# RDH14, Uncharacterized protein in Gallus gallus

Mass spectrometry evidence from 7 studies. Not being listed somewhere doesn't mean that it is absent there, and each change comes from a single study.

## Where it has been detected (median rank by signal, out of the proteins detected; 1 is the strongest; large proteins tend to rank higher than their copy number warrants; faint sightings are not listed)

* breast muscle: rank 780 of 1300 (1 study)
* liver: rank 1700 of 5300 (1 study)
* chondrogenic micromass culture: rank 3000 of 5900 (1 study)
* DT40 cells: rank 3800 of 6100 (1 study)
* brain: rank 3900 of 6300 (1 study)

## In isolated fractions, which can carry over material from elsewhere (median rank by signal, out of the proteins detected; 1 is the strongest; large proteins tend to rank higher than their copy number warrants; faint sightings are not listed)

* pectoralis major muscle, sarcoplasmic reticulum: rank 290 of 1700 (1 study)

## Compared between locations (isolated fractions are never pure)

* Gallus gallus embryo cells | migrasomes (collagen) vs cell body | 1.7x higher (n=3)